Campylobacter jejuni Fumarate hydratase class II (fumC)

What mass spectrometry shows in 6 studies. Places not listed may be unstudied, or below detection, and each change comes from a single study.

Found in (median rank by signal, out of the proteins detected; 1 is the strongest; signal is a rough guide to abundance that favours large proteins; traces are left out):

• cultured cells (Campylobacter jejuni with Lactococcus lactis)  #30 of 170 (1 study)
• cultured cells  #86 of 1000 (4 studies, 5 to 120)

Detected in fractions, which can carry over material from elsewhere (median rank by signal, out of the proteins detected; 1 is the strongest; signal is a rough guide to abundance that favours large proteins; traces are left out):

• cultured cells, periplasm  #18 of 330 (1 study)